**Prothrombin (F2), Mus musculus**

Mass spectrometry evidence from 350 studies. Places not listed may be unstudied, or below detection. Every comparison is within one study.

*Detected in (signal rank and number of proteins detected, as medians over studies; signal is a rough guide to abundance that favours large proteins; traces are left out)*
- efferent mesenteric lymph: no. 19 of 350 (1 study)
- synovial fluid: no. 49 of 2000 (1 study)
- afferent mesenteric lymph: no. 22 of 330 (1 study)
- ascites: no. 54 of 1500 (2 studies, 50 to 57)
- blood serum: no. 30 of 350 (7 studies, 28 to 38)
- urine: no. 40 of 580 (7 studies, 22 to 160)
- blood plasma: no. 42 of 450 (20 studies, middle half 38 to 48)
- amniotic fluid: no. 58 of 530 (1 study)
- blood plasma (Mus musculus with Candida albicans): no. 66 of 450 (1 study)
- cerebrospinal fluid: no. 110 of 1100 (7 studies, 88 to 170)
- peritoneal fluid: no. 57 of 160 (1 study)
- bronchoalveolar lavage fluid: no. 81 of 320 (5 studies, 47 to 120)
- humerus: no. 110 of 240 (1 study)
- subcutaneous white adipose tissue: no. 540 of 6100 (3 studies, 370 to 630)
- cecal contents (microbial community with Mus musculus): no. 350 of 1800 (1 study)
- gonadal adipose tissue: no. 690 of 6400 (1 study)
- brain interstitial fluid: no. 210 of 510 (1 study)
- epididymal white adipose tissue: no. 700 of 5500 (4 studies, 380 to 810)
- aorta: no. 580 of 3600 (5 studies, 500 to 2000)
- feces (microbial community with Mus musculus): no. 270 of 750 (1 study)
- cochlea: no. 360 of 1300 (1 study)
- cecal submucosal edema: no. 470 of 2100 (1 study)
- calvaria: no. 720 of 4600 (1 study)
- mammary xenograft tumor (Homo sapiens with Mus musculus): no. 960 of 8100 (1 study)
- right atrium: no. 800 of 5500 (2 studies, 530 to 1100)
- saliva: no. 580 of 2700 (1 study)
- muscle satellite cells: no. 580 of 2700 (1 study)
- left atrium: no. 820 of 5300 (2 studies, 580 to 1100)
- subcutaneous adipose tissue: no. 900 of 6200 (2 studies, 720 to 1100)
- visceral adipose tissue: no. 920 of 6300 (2 studies, 920 to 930)
- diaphragm: no. 950 of 6100 (1 study)
- periodontal ligament: no. 260 of 460 (1 study)
- thoracic aorta: no. 1100 of 7900 (1 study)
- lung: no. 870 of 5000 (21 studies, middle half 640 to 1600)
- sciatic nerve: no. 950 of 5500 (6 studies, 780 to 1200)
- neuroblastoma tumor: no. 1200 of 8200 (2 studies, 1100 to 1300)
- heart infarct border zone: no. 760 of 2900 (1 study)
- heart: no. 890 of 3700 (32 studies, middle half 680 to 1500)
- left ventricle: no. 1000 of 4700 (6 studies, 830 to 1300)
- heart left ventricle: no. 860 of 3200 (6 studies, 630 to 980)
- ovary: no. 1300 of 6900 (2 studies, 1100 to 1400)
- right ventricle: no. 1100 of 4800 (4 studies, 940 to 1800)
- lung tumor: no. 1100 of 5000 (2 studies, 830 to 1500)
- liver: no. 1200 of 4800 (84 studies, middle half 950 to 1500)
- bone marrow: no. 1500 of 7600 (2 studies, 1100 to 1900)
- adipose tissue: no. 1400 of 6500 (1 study)
- hepatocytes: no. 1100 of 3900 (5 studies, 1000 to 1700)
- brown adipose tissue: no. 1200 of 4300 (11 studies, middle half 1000 to 1600)
- tendon: no. 1000 of 3000 (2 studies, 930 to 1100)
- pancreatic islets: no. 1600 of 7200 (4 studies, 580 to 4000)
- primary hepatocytes: no. 1300 of 4900 (2 studies, 1200 to 1400)
- spleen: no. 1600 of 7500 (9 studies, middle half 1400 to 2900)
- skin: no. 1000 of 2600 (4 studies, 460 to 2300)
- hippocampal slice culture: no. 840 of 1800 (1 study)
- aortic arch: no. 830 of 1700 (1 study)
- paw skin: no. 1700 of 6900 (2 studies, 1600 to 1800)
- cardiomyocytes: no. 1600 of 5500 (1 study)
- intestine: no. 2000 of 7600 (3 studies, 1900 to 2700)
- rectus femoris muscle: no. 1200 of 2700 (1 study)
- kidney: no. 1800 of 5800 (18 studies, middle half 1400 to 2400)
- skeletal muscle: no. 1500 of 3700 (11 studies, middle half 1200 to 1700)
- soleus muscle: no. 1600 of 4500 (6 studies, 720 to 2200)
- gastrocnemius muscle: no. 1500 of 3800 (4 studies, 1300 to 1800)
- quadriceps muscle: no. 1400 of 3100 (3 studies, 1100 to 1700)
- stomach: no. 2200 of 7700 (3 studies, 2000 to 2800)
- testis: no. 2200 of 7200 (5 studies, 1600 to 2800)
- femur: no. 1600 of 3700 (2 studies, 42 to 3200)
- muscle: no. 1600 of 3500 (1 study)
- fetal liver HSPCs: no. 1500 of 3300 (1 study)
- abscess interface (Mus musculus with Staphylococcus aureus): no. 1300 of 2200 (1 study)
- submandibular gland: no. 1700 of 3900 (1 study)
- flexor digitorum brevis muscle: no. 1100 of 1700 (1 study)
- sublingual gland: no. 1800 of 3900 (1 study)
- superior mesenteric artery: no. 1400 of 2400 (1 study)
- large intestine: no. 2500 of 7300 (1 study)
- pelvis: no. 2300 of 6100 (1 study)
- peripheral nerve: no. 1600 of 2900 (1 study)
- colon (Mus musculus with Citrobacter rodentium): no. 2000 of 4700 (1 study)
- back skin: no. 1800 of 3600 (1 study)
- dorsal root ganglion: no. 2600 of 7900 (3 studies, 2500 to 3500)
- small intestine: no. 2300 of 6000 (2 studies, 2300 to 2400)
- forearm bone: no. 2400 of 6400 (1 study)
- aortic root: no. 1500 of 2400 (1 study)
- jejunum: no. 2800 of 7600 (2 studies, 2600 to 2900)
- kidney abscess (Mus musculus with Staphylococcus aureus): no. 1500 of 2100 (1 study)
- cortical thymic epithelial cells: no. 1800 of 2900 (1 study)
- cerebral microvessels: no. 1600 of 2300 (1 study)
- reticulocytes: no. 1700 of 2500 (1 study)
- tibialis anterior muscle: no. 1800 of 2800 (1 study)
- hematopoietic stem cells: no. 2400 of 5100 (2 studies, 640 to 4200)
- embryo head: no. 2900 of 7400 (1 study)
- gonadal white adipocytes: no. 3000 of 7600 (1 study)
- forepaw: no. 2000 of 3500 (1 study)
- liver endothelial cells: no. 2300 of 4100 (1 study)
- pancreas: no. 3100 of 7400 (2 studies, 2900 to 3200)
- cerebral cortex: no. 3000 of 6700 (2 studies, 1400 to 4600)
- prefrontal cortex: no. 2700 of 5500 (2 studies, 1500 to 3900)
- cecum: no. 2500 of 4200 (1 study)
- colon: no. 2500 of 3900 (7 studies, 930 to 3400)
- muscle-tendon junction: no. 2300 of 3400 (1 study)
- thymus: no. 3800 of 7900 (2 studies, 3600 to 4000)
- bloodstream-form parasites (Trypanosoma brucei brucei with Mus musculus): no. 3100 of 5300 (1 study)
- hypothalamus: no. 3400 of 6200 (2 studies, 3200 to 3600)
- kidney glomerulus: no. 4000 of 8800 (1 study)
- cerebellum: no. 3300 of 5100 (2 studies, 2100 to 4500)
- glomerulus: no. 3500 of 5400 (2 studies, 1400 to 5600)
- brain: no. 4000 of 6900 (9 studies, middle half 2700 to 4200)
- microglia: no. 4200 of 7400 (1 study)
- ileum: no. 3900 of 6100 (1 study)
- cardiac outflow tract: no. 4000 of 6200 (1 study)
- hippocampus: no. 4600 of 7900 (2 studies, 4400 to 4800)
- glomeruli: no. 5300 of 9700 (1 study)
- thalamus: no. 5600 of 8800 (1 study)

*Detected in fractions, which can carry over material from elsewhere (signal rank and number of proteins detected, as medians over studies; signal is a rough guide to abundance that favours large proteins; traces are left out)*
- blood serum, depleted of abundant proteins: no. 16 of 740 (5 studies, 6 to 28)
- blood serum, VLDL: no. 28 of 960 (1 study)
- blood plasma, extracellular vesicles: no. 43 of 1500 (3 studies, 11 to 69)
- blood serum, LDL: no. 24 of 400 (1 study)
- blood serum, HDL: no. 37 of 610 (1 study)
- blood plasma, depleted of abundant proteins: no. 28 of 180 (1 study)
- blood plasma, VLDL: no. 29 of 170 (1 study)
- blood serum, glycoprotein enrichment: no. 61 of 600 (1 study)
- bronchoalveolar lavage fluid, extracellular vesicles: no. 66 of 220 (1 study)
- bone marrow neutrophils, neutrophil extracellular traps (Mus musculus with SFTS virus): no. 310 of 4200 (1 study)
- liver, extracellular matrix: no. 280 of 2800 (1 study)
- lung, extracellular vesicles: no. 510 of 2600 (1 study)
- liver, post-nuclear supernatant: no. 640 of 3800 (1 study)
- liver, mitochondria: no. 480 of 2200 (1 study)
- lung, nuclear extract: no. 900 of 7400 (1 study)
- liver, cytoplasm: no. 1100 of 6600 (1 study)
- heart left ventricle, soluble fraction: no. 830 of 3800 (1 study)
- heart, membranes: no. 990 of 4900 (1 study)
- liver, nuclear extract: no. 1600 of 6500 (1 study)
- kidney, nuclear extract: no. 2000 of 7200 (1 study)

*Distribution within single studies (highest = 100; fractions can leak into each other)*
- liver 100, kidney 69, brain 36
- liver 100, kidney 62, brain 41
- subcutaneous white adipose tissue 100, lung 96, heart 81, gonadal adipose tissue 74, down to brain 9
- sciatic nerve 100, paw skin 42, dorsal root ganglion 28, dorsal spinal cord 6

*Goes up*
- day 17 vs day 11 [amniotic fluid of mouse fetuses]: 2.9x (n=3)
- high-fat diet vs normal chow diet [aorta arch of adult male Ldlr-/- mice]: 3.6x (n=5)
- high-fat diet vs regular chow diet, 3 months [aorta of Ldlr-deficient mice]: 1.7x (n=4)
- high-fat diet vs regular chow diet, 6 months [aorta of Ldlr-deficient mice]: 3.1x (n=4)
- MYCi361 vs untreated, both activated [primary B cells from mouse lymph nodes]: 1.7x (n=3)
- adenine-induced chronic kidney disease vs control diet, both vehicle-treated [tibial bone marrow of adult male C57BL/6JCrl mice]: 1.6x (n=5)
- high-fat diet vs normal chow diet [interscapular brown adipose tissue of mice]: 1.3x (n=4)
- DSS colitis day 10 vs healthy [decellularized extracellular matrix of colon from mice]: 7.8x (n=5)
- wild-type C. rodentium-attached cells (6 dpi) vs uninfected [EpCAM+ colonic epithelial cells sorted from distal colon of C57BL/6 mice]: 1.4x (n=3)
- C. rodentium-attached vs non-attached cells, wild-type infection at 6 dpi [EpCAM+ colonic epithelial cells sorted from distal colon of C57BL/6 mice]: 3.3x (n=3)
- C. rodentium-attached vs non-attached cells, CRM12 infection at 6 dpi [EpCAM+ colonic epithelial cells sorted from distal colon of C57BL/6 mice]: 3.3x (n=3)
- treated vs untreated [distal colon of mice]: 3.1x (n=8)
- microgravity vs artificial 1 g, both during spaceflight [femoral diaphysis of C57BL/6J mice flown on the International Space Station]: 4.1x (n=5)
- COX10 knockout vs wild type [gastrocnemius muscle of adult male mice]: 1.6x (n=3)
- unilateral ureteral obstruction vs sham operation [kidney of adult mice]: 14x (n=5)
- ischemia-reperfusion injury vs sham, both on control diet [kidney of male mice]: 2x (n=3)
- DEN-induced tumor vs saline-treated liver [mitochondria isolated from liver of adult C3H/HeJ mice]: 2.5x (n=8)
- DEN-induced tumor vs nontumor tissue of DEN-treated mice [mitochondria isolated from liver of adult C3H/HeJ mice]: 2.5x (n=9)
- advanced NASH (fibrotic) vs normal [liver of mice]: 1.9x (n=8)
- old (19-21 months) vs young adult (3-4 months) [liver of mice]: 1.6x (n=5)
- bleomycin (21 days) vs PBS, in wild type [lung of adult C57BL/6J mice]: 1.4x (n=3)
- cerulein-induced acute pancreatitis vs sham [pancreas of mice]: 3.1x (n=6)
- 24 h 2D culture of primary hepatocytes vs whole liver [primary hepatocytes isolated from liver of adult male C57BL/6NTac mice and 2D-cultured vs liver of adult male C57BL/6NTac mice]: 1.8x (n=8)
- treated vs untreated [proximal colon of mice]: 2.2x (n=8)
- Pkp2 conditional knockout vs control [right ventricle of mice]: 3x (n=5)
- old (20 months) vs young (3 months) [right ventricle of male C57BL/6J mice]: 1.6x (n=5)
- skin incision vs sham [skin of mice]: 6x (n=3)
- corneal abrasion (18 h) vs basal, in Pax6+/- mutant mice [tears of adult female mice]: 14x (n=5)
- human aromatase overexpression (AROM+) vs wild type [testis of 11-month-old male mice]: 2.8x (n=3)

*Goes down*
- activated vs naive [primary B cells from mouse lymph nodes]: 3.5x (n=3)
- anti-CD40 + IL-4 (40 h) vs naive [B cells purified from lymph nodes of adult C57BL/6 mice]: 3.1x (n=3)
- anti-IgM (40 h) vs naive [B cells purified from lymph nodes of adult C57BL/6 mice]: 3.7x (n=3)
- anti-IgM + anti-CD40 (40 h) vs naive [B cells purified from lymph nodes of adult C57BL/6 mice]: 5x (n=3)
- anti-IgM + anti-CD40 + IL-4 (40 h) vs naive [B cells purified from lymph nodes of adult C57BL/6 mice]: 7.9x (n=3)
- anti-IgM + IL-4 (40 h) vs naive [B cells purified from lymph nodes of adult C57BL/6 mice]: 7.7x (n=3)
- 5 days after Trypanosoma brucei brucei infection vs before infection, in haptoglobin-knockout mice [blood plasma of haptoglobin-knockout mice]: 1.7x (n=4)
- 12 days after Trypanosoma brucei brucei infection vs before infection, in control Black mice [blood plasma of C57BL/6 (Black) mice]: 1.9x (n=3)
- malaria-associated ARDS at 7 days post-infection vs uninfected control [serum of adult male DBA/2 mice]: 1.8x (n=4)
- malaria-associated ARDS at 9 days post-infection vs uninfected control [serum of adult male DBA/2 mice]: 1.8x (n=4)
- malaria-associated ARDS at 7 days post-infection vs uninfected control [TCA/acetone-precipitated serum of adult male DBA/2 mice]: 1.8x (n=4)
- malaria-associated ARDS at 9 days post-infection vs uninfected control [TCA/acetone-precipitated serum of adult male DBA/2 mice]: 1.8x (n=4)
- LPS (48 h) vs unchallenged, wild type mice [bronchoalveolar lavage fluid of mice]: 2x
- LPS (48 h) vs unchallenged, mannose receptor knockout mice [bronchoalveolar lavage fluid of mice]: 2.3x
- FOXK1 overexpression vs empty vector, both activated with CD3/CD28 for 24 h [primary CD4+ T cells from mice transduced with a Foxk1 vector vs primary CD4+ T cells from mice transduced with an empty vector]: 1.5x (n=4)
- neonatal vs normal-hearing adult [cochleae of male BALB/c mice vs cochleae of adult male BALB/c mice]: 3.2x (n=3)
- 4 weeks high-fat diet then 4 weeks chow vs 8 weeks regular chow [epididymal visceral white adipose tissue of mice]: 3.2x (n=5)
- Coxiella burnetii infection vs uninfected [extracellular vesicles from J774 mouse macrophage cultures]: 1.6x
- 4 weeks vs 1 week of age [kidney of C57BL/6J mice]: 1.5x (n=10)
- NPLC0393 vs no NPLC0393, both with CCl4 [liver of male C57BL/6 mice]: 1.4x (n=3)
- cold (5 °C) vs thermoneutral (30 °C), 3 weeks [liver of male C57BL/6J mice]: 1.7x (n=8)
- partial hepatectomy vs control [liver of mice]: 1.6x (n=7)
- Adh5 knockout vs wild type, both bleomycin-treated [lung of adult C57BL/6J mice]: 1.4x (n=3)
- Ndufs4 knockout vs non-targeting control [allograft tumors of mouse melanoma cells grown in C57BL/6 mice]: 1.5x (n=4)

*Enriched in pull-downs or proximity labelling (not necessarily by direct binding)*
- ER-targeted TurboID vs control AAV [streptavidin pull-downs of blood plasma from mice with hepatocyte-targeted AAV-TBG TurboID]: 3.1x (n=3)
- membrane-tethered TurboID vs control AAV [streptavidin pull-downs of blood plasma from mice with hepatocyte-targeted AAV-TBG TurboID]: 3x (n=3)
- PROX1 pull-down vs control IgG [anti-PROX1 and control IgG chromatin pull-downs from crosslinked nuclear extracts of liver of adult C57BL/6N mice]: quantified only in PROX1 (n=4)
- anti-PRDM9 antibody IP vs rabbit serum mock IP [immunoprecipitates from nuclear extracts of mouse testis]: quantified only in anti-PRDM9 IP (n=3)

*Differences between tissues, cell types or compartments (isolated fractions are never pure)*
- dorsal spinal cord vs dorsal root ganglia [Mus musculus]: 4.8x lower (n=6)
- kidney vs brain [Mus musculus]: 1.9x higher (n=2)
- kidney vs brain [Mus musculus]: 1.5x higher (n=2)
- kidney vs liver, ZT7 [Mus musculus nuclear extract]: 1.8x lower (n=3)
- kidney vs liver, ZT10 [Mus musculus nuclear extract]: 2.5x lower (n=3)
- liver vs brain [Mus musculus]: 2.8x higher (n=2)
- liver vs brain [Mus musculus]: 2.4x higher (n=2)
- lung vs kidney [Mus musculus]: quantified only in lung (n=3)
- lung vs liver, ZT7 [Mus musculus nuclear extract]: 3.9x higher (n=3)
- right atrium vs right ventricle [heart tissue of mice]: 1.9x higher (n=3)
- tendon vs central muscle [soleus muscle of mice, dissected into parts]: 4.9x higher (n=4)
- tendon vs muscle-tendon junction [soleus muscle of mice, dissected into parts]: 6.3x higher (n=4)